**Band 7 domain-containing protein (VIT_17s0000g05680) in Vitis vinifera**

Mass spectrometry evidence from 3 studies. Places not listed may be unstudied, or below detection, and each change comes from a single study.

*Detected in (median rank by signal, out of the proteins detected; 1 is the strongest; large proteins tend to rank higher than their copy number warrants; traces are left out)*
leaf petiole  #160 of 3900 (1 study)
leaf petiole (Vitis vinifera with Grapevine red blotch virus)  #230 of 4000 (1 study)
young leaf  #190 of 2400 (1 study)
young leaf (Vitis vinifera with Grapevine red blotch virus)  #220 of 2400 (1 study)
leaf (Vitis vinifera with Grapevine red blotch virus)  #300 of 3000 (1 study)
leaf  #330 of 2900 (1 study)
berry mesocarp  #700 of 1400 (1 study)
berry skin (Vitis vinifera with Vitis berlandieri with Vitis riparia)  #710 of 1000 (1 study)